Protein content of human inner foreskin tissue (rows 1–290 of 581)

Inner foreskin was taken at medical male circumcision from adolescent and young adult men in South Africa, some with and some without an asymptomatic urethral sexually transmitted infection such as Chlamydia trachomatis. Both groups are combined here. The inner foreskin is the mucosa-like surface that faces the glans and is thought to be a main entry site for HIV in men. Proteins were matched against a combined human and microbial database, so a few identifications map to entries from other species.

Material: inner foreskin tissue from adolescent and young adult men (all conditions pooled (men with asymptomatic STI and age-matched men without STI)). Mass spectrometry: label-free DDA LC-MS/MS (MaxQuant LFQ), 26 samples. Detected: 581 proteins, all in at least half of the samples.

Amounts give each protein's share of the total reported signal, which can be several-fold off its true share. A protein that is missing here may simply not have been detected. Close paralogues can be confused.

rank,gene,protein name,share (%)
1,AHNAK,Neuroblast differentiation-associated protein AHNAK,12
2,ALB,Albumin,3.7
3,CALML5,Calmodulin-like protein 5,3.5
4,H1-4/H1-3,Histone H1.4,2.7
5,KRT1,"Keratin, type II cytoskeletal 1",2.7
6,LMNA,Prelamin-A/C,2.6
7,LUM,Lumican,2.3
8,DCN,Decorin,2.2
9,KRT5,"Keratin, type II cytoskeletal 5",2.2
10,HSPB1,Heat shock protein beta-1,2.1
11,FLNA,Filamin-A,1.8
12,KRT10,"Keratin, type I cytoskeletal 10",1.7
13,APOA1,Apolipoprotein A-I,1.7
14,FLG,Filaggrin,1.2
15,LGALS7,Galectin-7,1.1
16,DSP,Desmoplakin,1.1
17,KRT14,"Keratin, type I cytoskeletal 14",1
18,CALD1,Caldesmon,0.96
19,RPLP2,Large ribosomal subunit protein P2,0.91
20,HSPE1,"10 kDa heat shock protein, mitochondrial",0.87
21,KRTDAP,Keratinocyte differentiation-associated protein,0.81
22,SBSN,Suprabasin,0.77
23,NCL,Nucleolin,0.62
24,TMSB4X,Thymosin beta-4,0.61
25,HNRNPA2B1,Heterogeneous nuclear ribonucleoproteins A2/B1,0.6
26,OGN,Mimecan,0.56
27,H2AC14/H2AC12/H2AJ/…,Histone H2A type 1-J,0.56
28,IVL,Involucrin,0.55
29,HMGB1,High mobility group protein B1,0.54
30,GSN,Gelsolin,0.52
31,H2BC15,Histone H2B type 1-N,0.51
32,COL1A2,Collagen alpha-2(I) chain,0.5
33,AHNAK2,Protein AHNAK2,0.49
34,MYL6,Myosin light polypeptide 6,0.49
35,PDIA3,Protein disulfide-isomerase A3,0.47
36,DES,Desmin,0.45
37,ANXA1,Annexin A1,0.45
38,CAVIN1,Caveolae-associated protein 1,0.45
39,COL6A1,Collagen alpha-1(VI) chain,0.43
40,CNN1,Calponin-1,0.41
41,TPM3,Tropomyosin 3,0.41
42,PAFAH1B2,Platelet-activating factor acetylhydrolase IB subunit alpha2,0.39
43,ANXA2/ANXA2P2,Annexin A2,0.39
44,HSPA5,Endoplasmic reticulum chaperone BiP,0.38
45,CAST,Calpastatin,0.37
46,PPL,Periplakin,0.37
47,HNRNPA1/HNRNPA1L2,Heterogeneous nuclear ribonucleoprotein A1,0.37
48,S100A9,Protein S100-A9,0.36
49,M3X4Q9,,0.36
50,HNRNPD,Heterogeneous nuclear ribonucleoprotein D0,0.34
51,COL6A3,Collagen alpha-3(VI) chain,0.34
52,HDGF,Hepatoma-derived growth factor,0.33
53,PDLIM1,PDZ and LIM domain protein 1,0.33
54,MYH11,Myosin-11,0.33
55,MAP4,Microtubule-associated protein 4,0.32
56,PRELP,Prolargin,0.32
57,HNRNPK,Heterogeneous nuclear ribonucleoprotein K,0.32
58,TPI1,Triosephosphate isomerase,0.31
59,ACTA2/ACTG2/ACTC1/…,"Actin, aortic smooth muscle",0.31
60,HSPA1B/HSPA1A,Heat shock 70 kDa protein 1B,0.31
61,MYH9,Myosin-9,0.29
62,CSRP1,Cysteine and glycine-rich protein 1,0.28
63,CFL1,Cofilin-1,0.27
64,FAU,Ubiquitin-like FUBI-ribosomal protein eS30 fusion protein,0.27
65,ATP5F1A,"ATP synthase F(1) complex subunit alpha, mitochondrial",0.25
66,COX5B,"Cytochrome c oxidase subunit 5B, mitochondrial",0.25
67,G1QTI2,,0.25
68,CALML3,Calmodulin-like protein 3,0.25
69,RPL23A,Large ribosomal subunit protein uL23,0.24
70,RPS19,Small ribosomal subunit protein eS19,0.24
71,SH3BGRL,Adapter SH3BGRL,0.24
72,PKM,Pyruvate kinase PKM,0.22
73,H9G7Q6,,0.22
74,EEF1B2,Elongation factor 1-beta,0.22
75,FKBP1A,Peptidyl-prolyl cis-trans isomerase FKBP1A,0.22
76,EHD2,EH domain-containing protein 2,0.21
77,MYL9,Myosin regulatory light polypeptide 9,0.21
78,ALDOA,Fructose-bisphosphate aldolase A,0.2
79,JUP,Junction plakoglobin,0.2
80,HNRNPC,Heterogeneous nuclear ribonucleoproteins C1/C2,0.19
81,PLEC,Plectin,0.19
82,SFPQ,"Splicing factor, proline- and glutamine-rich",0.19
83,BGN,Biglycan,0.19
84,TXN,Thioredoxin,0.18
85,TNKS1BP1,182 kDa tankyrase-1-binding protein,0.18
86,SYNPO2,Synaptopodin-2,0.18
87,TAGLN2,Transgelin-2,0.18
88,YWHAZ,14-3-3 protein zeta/delta,0.18
89,TTR,Transthyretin,0.18
90,GAPDH,Glyceraldehyde-3-phosphate dehydrogenase,0.18
91,COL6A2,Collagen alpha-2(VI) chain,0.18
92,FLNB,Filamin-B,0.17
93,H2BC21/H2BC3/H2BC17/…,Histone H2B type 2-E,0.17
94,EZR,Ezrin,0.17
95,TPM4,Tropomyosin alpha-4 chain,0.17
96,FKBP3,Peptidyl-prolyl cis-trans isomerase FKBP3,0.17
97,CALR,Calreticulin,0.16
98,HMGA1,High mobility group protein HMG-I/HMG-Y,0.15
99,NPM1,Nucleophosmin,0.15
100,LAD1,Ladinin-1,0.15
101,SET/SETSIP,Protein SET,0.15
102,TBCA,Tubulin-specific chaperone A,0.15
103,TRIM29,Tripartite motif-containing protein 29,0.15
104,P4HB,Protein disulfide-isomerase,0.15
105,HP/HPR,Haptoglobin,0.15
106,ERP29,Endoplasmic reticulum resident protein 29,0.14
107,ASPRV1,Retroviral-like aspartic protease 1,0.14
108,HNRNPAB,Heterogeneous nuclear ribonucleoprotein A/B,0.14
109,PEBP1,Phosphatidylethanolamine-binding protein 1,0.14
110,TMPO,"Lamina-associated polypeptide 2, isoforms beta/gamma",0.14
111,HSPD1,"60 kDa heat shock protein, mitochondrial",0.14
112,PGK1,Phosphoglycerate kinase 1,0.14
113,ORM1,Alpha-1-acid glycoprotein 1,0.13
114,TPD52L2,Tumor protein D54,0.13
115,ADIRF,Adipogenesis regulatory factor,0.13
116,FLG2,Filaggrin-2,0.13
117,COL3A1,Collagen alpha-1(III) chain,0.13
118,SERBP1,SERPINE1 mRNA-binding protein 1,0.13
119,TAGLN,Transgelin,0.13
120,LGALS3,Galectin-3,0.13
121,RBM3,RNA-binding protein 3,0.13
122,FUS,RNA-binding protein FUS,0.12
123,RPS7,Small ribosomal subunit protein eS7,0.12
124,H1-10,Histone H1.10,0.12
125,PFN1,Profilin-1,0.12
126,HSPA8,Heat shock cognate 71 kDa protein,0.12
127,PDAP1,28 kDa heat- and acid-stable phosphoprotein,0.12
128,H2AZ2/H2AZ1,Histone H2A.V,0.12
129,ATP5PF,"ATP synthase peripheral stalk subunit F6, mitochondrial",0.12
130,SOD2,"Superoxide dismutase [Mn], mitochondrial",0.11
131,EVPL,Envoplakin,0.11
132,RPS25,Small ribosomal subunit protein eS25,0.11
133,VCL,Vinculin,0.11
134,MDH2,"Malate dehydrogenase, mitochondrial",0.11
135,KRT15,"Keratin, type I cytoskeletal 15",0.11
136,YBX3,Y-box-binding protein 3,0.11
137,SCEL,Sciellin,0.11
138,U3JBU6,,0.11
139,EEF1A1/EEF1A1P5,Elongation factor 1-alpha 1,0.11
140,PRDX1,Peroxiredoxin-1,0.11
141,S100A7,Protein S100-A7,0.11
142,MYLK,"Myosin light chain kinase, smooth muscle",0.11
143,CD44,CD44 antigen,0.11
144,HNRNPA3,Heterogeneous nuclear ribonucleoprotein A3,0.11
145,TGFBI,Transforming growth factor-beta-induced protein ig-h3,0.1
146,RPL4,Large ribosomal subunit protein uL4,0.1
147,RBMX,"RNA-binding motif protein, X chromosome",0.1
148,ZYX,Zyxin,0.1
149,STMN1,Stathmin,0.1
150,LASP1,LIM and SH3 domain protein 1,0.1
151,NUCB1,Nucleobindin-1,0.1
152,APOA2,Apolipoprotein A-II,0.1
153,TUBB4B,Tubulin beta-4B chain,0.099
154,I3L9T6,,0.099
155,TPPP3,Tubulin polymerization-promoting protein family member 3,0.098
156,CTTN,Src substrate cortactin,0.095
157,HNRNPU,Heterogeneous nuclear ribonucleoprotein U,0.093
158,RPL29,Large ribosomal subunit protein eL29,0.093
159,RPL38,Large ribosomal subunit protein eL38,0.093
160,SERPINC1,Antithrombin-III,0.092
161,CALU,Calumenin,0.091
162,TPD52,Tumor protein D52,0.091
163,BTF3,Transcription factor BTF3,0.091
164,RPS10,Small ribosomal subunit protein eS10,0.088
165,NME2/NME1,Nucleoside diphosphate kinase B,0.088
166,KHSRP,Far upstream element-binding protein 2,0.087
167,PLIN3,Perilipin-3,0.087
168,COL14A1,Collagen alpha-1(XIV) chain,0.085
169,ACTN4,Alpha-actinin-4,0.085
170,TMOD3,Tropomodulin-3,0.081
171,AKAP12,A-kinase anchor protein 12,0.08
172,PDLIM7,PDZ and LIM domain protein 7,0.078
173,APOA4,Apolipoprotein A-IV,0.078
174,ATP5PD,"ATP synthase peripheral stalk subunit d, mitochondrial",0.076
175,TF,Serotransferrin,0.075
176,PYM1,Partner of Y14 and mago,0.074
177,NSFL1C,NSFL1 cofactor p47,0.074
178,F7HPT0,,0.074
179,W5Q038,,0.074
180,SORBS1,Sorbin and SH3 domain-containing protein 1,0.073
181,FGA,Fibrinogen alpha chain,0.073
182,EIF4H,Eukaryotic translation initiation factor 4H,0.072
183,RPL22,Large ribosomal subunit protein eL22,0.071
184,HINT1,Adenosine 5'-monophosphoramidase HINT1,0.071
185,SOD1,Superoxide dismutase [Cu-Zn],0.071
186,A0A101GCU4,,0.071
187,MYL12A/MYL12B,Myosin regulatory light chain 12A,0.07
188,GC,Vitamin D-binding protein,0.07
189,UQCRB,Cytochrome b-c1 complex subunit 7,0.069
190,SPTBN1,"Spectrin beta chain, non-erythrocytic 1",0.069
191,ABI3BP,Target of Nesh-SH3,0.069
192,SUMO4/SUMO2/SUMO3,Small ubiquitin-related modifier 4,0.069
193,CIRBP,Cold-inducible RNA-binding protein,0.067
194,NHERF1,Na(+)/H(+) exchange regulatory cofactor NHE-RF1,0.067
195,W5Q7Z7,,0.066
196,RAD23B,UV excision repair protein RAD23 homolog B,0.065
197,CAPZA1,F-actin-capping protein subunit alpha-1,0.065
198,H1-0,Histone H1.0,0.065
199,DBI,Acyl-CoA-binding protein,0.064
200,A0A0P4YAQ1,,0.063
201,DBNL,Drebrin-like protein,0.063
202,SYNCRIP,Heterogeneous nuclear ribonucleoprotein Q,0.063
203,PRDX2,Peroxiredoxin-2,0.063
204,RPL27,Large ribosomal subunit protein eL27,0.062
205,CYCS,Cytochrome c,0.062
206,SERPINB1,Leukocyte elastase inhibitor,0.062
207,ANP32A,Acidic leucine-rich nuclear phosphoprotein 32 family member A,0.061
208,NACA,Nascent polypeptide-associated complex subunit alpha,0.061
209,A0A0Q6JV46,,0.061
210,EEF1D,Elongation factor 1-delta,0.061
211,MECP2,Methyl-CpG-binding protein 2,0.061
212,HNRNPM,Heterogeneous nuclear ribonucleoprotein M,0.06
213,SORBS2,Sorbin and SH3 domain-containing protein 2,0.059
214,STIP1,Stress-induced-phosphoprotein 1,0.059
215,ORM2,Alpha-1-acid glycoprotein 2,0.057
216,SARNP,SAP domain-containing ribonucleoprotein,0.057
217,PTBP1,Polypyrimidine tract-binding protein 1,0.057
218,PABPC1/PABPC3,Polyadenylate-binding protein 1,0.056
219,VCP,Transitional endoplasmic reticulum ATPase,0.056
220,SOD3,Extracellular superoxide dismutase [Cu-Zn],0.055
221,CCDC124,Coiled-coil domain-containing protein 124,0.055
222,PDCD5,Programmed cell death protein 5,0.055
223,TPM1,Tropomyosin alpha-1 chain,0.055
224,SH3BGRL3,SH3 domain-binding glutamic acid-rich-like protein 3,0.054
225,ANXA5,Annexin A5,0.053
226,FUBP1,Far upstream element-binding protein 1,0.053
227,LAMC1,Laminin subunit gamma-1,0.053
228,CRIP2,Cysteine-rich protein 2,0.053
229,LGALS1,Galectin-1,0.052
230,F1RQP0,,0.052
231,PDLIM5,PDZ and LIM domain protein 5,0.052
232,AZGP1,Zinc-alpha-2-glycoprotein,0.052
233,SCP2,Sterol carrier protein 2,0.051
234,TLN1,Talin-1,0.051
235,ATP5PO,"ATP synthase peripheral stalk subunit OSCP, mitochondrial",0.05
236,RPS3A,Small ribosomal subunit protein eS1,0.05
237,SPINK5,Serine protease inhibitor Kazal-type 5,0.05
238,TPSAB1/TPSB2/TPSD1,Tryptase alpha/beta-1,0.05
239,SNCG,Gamma-synuclein,0.05
240,SF3B2,Splicing factor 3B subunit 2,0.05
241,SNCA,Alpha-synuclein,0.05
242,RPS8,Small ribosomal subunit protein eS8,0.049
243,FTL,Ferritin light chain,0.049
244,SERPINH1,Serpin H1,0.048
245,Psip1,PC4 and SFRS1-interacting protein,0.048
246,MSN,Moesin,0.048
247,DCTN2,Dynactin subunit 2,0.048
248,EDF1,Endothelial differentiation-related factor 1,0.048
249,HMGB2,High mobility group protein B2,0.047
250,LMNB2,Lamin-B2,0.047
251,RPS6,Small ribosomal subunit protein eS6,0.047
252,H1-5,Histone H1.5,0.046
253,RCN1,Reticulocalbin-1,0.045
254,CSTB,Cystatin-B,0.045
255,V6F9A3,,0.045
256,TKT,Transketolase,0.045
257,TRPM2,Transient receptor potential cation channel subfamily M member 2,0.045
258,EIF4B,Eukaryotic translation initiation factor 4B,0.045
259,SFN,14-3-3 protein sigma,0.045
260,CRYBG1,Beta/gamma crystallin domain-containing protein 1,0.044
261,RPS21,Small ribosomal subunit protein eS21,0.044
262,CAVIN2,Caveolae-associated protein 2,0.044
263,RPL31,Large ribosomal subunit protein eL31,0.044
264,NEDD8,Ubiquitin-like protein NEDD8,0.043
265,KGD4,Alpha-ketoglutarate dehydrogenase component 4,0.043
266,PYCARD,Apoptosis-associated speck-like protein containing a CARD,0.043
267,RPS14,Small ribosomal subunit protein uS11,0.043
268,LIMA1,LIM domain and actin-binding protein 1,0.042
269,BAG3,BAG family molecular chaperone regulator 3,0.042
270,DNAJC8,DnaJ homolog subfamily C member 8,0.042
271,RPS20,Small ribosomal subunit protein uS10,0.042
272,CDH13,Cadherin-13,0.041
273,CANX,Calnexin,0.041
274,PPP1R12A,Protein phosphatase 1 regulatory subunit 12A,0.04
275,ILF3,Interleukin enhancer-binding factor 3,0.04
276,EWSR1,RNA-binding protein EWS,0.04
277,AK2,"Adenylate kinase 2, mitochondrial",0.04
278,DPYSL3,Dihydropyrimidinase-related protein 3,0.04
279,HSP90AB1,Heat shock protein HSP 90-beta,0.04
280,CAVIN3,Caveolae-associated protein 3,0.039
281,MRPL12,Large ribosomal subunit protein bL12m,0.039
282,RANBP1,Ran-specific GTPase-activating protein,0.038
283,EIF5A,Eukaryotic translation initiation factor 5A-1,0.038
284,LAP3,Cytosol aminopeptidase,0.038
285,CDV3,Protein CDV3 homolog,0.037
286,ACAT1,"Acetyl-CoA acetyltransferase, mitochondrial",0.037
287,S100A13,Protein S100-A13,0.037
288,HNRNPA0,Heterogeneous nuclear ribonucleoprotein A0,0.037
289,FAHD1,"Oxaloacetate tautomerase FAHD1, mitochondrial",0.036
290,PHB1,Prohibitin 1,0.036

Keratinocyte proteins such as keratins 1, 5, 10 and 14, filaggrin, involucrin, galectin-7 and suprabasin sit alongside dermal matrix proteins (lumican, decorin, mimecan, collagens) and smooth-muscle proteins (desmin, calponin-1, caldesmon) from the dartos layer, so the sample covers the full thickness of the tissue. Albumin and apolipoprotein A-I rank high because the tissue holds blood and interstitial fluid.